Title: Effect of the ERR agonist SLU-PP-915 on polar metabolites in sham-operated mouse heart

Sham-operated mice were given SLU-PP-915 (25 mg/kg) or the vehicle alone (Cremophor, DMSO and saline) twice daily over a six-week post-surgery period. SLU-PP-915 is a synthetic agonist of the estrogen-related receptors, orphan nuclear receptors that control genes for mitochondrial biogenesis and oxidative metabolism. Polar metabolites in whole heart extracts were measured by hydrophilic-interaction LC-MS in negative ion mode.

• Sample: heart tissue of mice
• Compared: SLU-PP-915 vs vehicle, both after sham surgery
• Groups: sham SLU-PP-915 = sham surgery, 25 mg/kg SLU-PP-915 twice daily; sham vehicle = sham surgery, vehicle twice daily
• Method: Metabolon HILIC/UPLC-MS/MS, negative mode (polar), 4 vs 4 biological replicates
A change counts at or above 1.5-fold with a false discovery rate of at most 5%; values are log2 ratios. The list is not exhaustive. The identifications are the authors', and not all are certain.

Of 104 compounds compared, 4 were higher and 4 lower in “sham SLU-PP-915” than in “sham vehicle”.

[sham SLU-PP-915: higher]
• Glucuronic acid [+3.1, 4/4 agree]
• Fructose [+2.9, 4/4 agree]
• Gulonic acid (tentative) [+1.5, 4/4 agree]
• Glycerol 3-phosphate [+1.1, 4/4 agree]

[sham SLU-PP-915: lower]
• UDP-glucose [-5.0, 4/4 agree]
• 3,4-Dihydroxybutyric acid [-4.6, 4/4 agree]
• 3-Hydroxybutyric acid [-4.5, 4/4 agree]
• 2-Hydroxyheptanoic acid (tentative) [-3.5, 4/4 agree]

UDP-glucose drops sharply while free glucuronate and gulonate rise. UDP-glucose is the precursor of UDP-glucuronate, from which the uronic acid pathway yields these acids. The ketone body 3-hydroxybutyrate and 3,4-dihydroxybutyrate are strongly reduced; ketones in heart tissue largely reflect supply from the blood and can also vary with feeding state.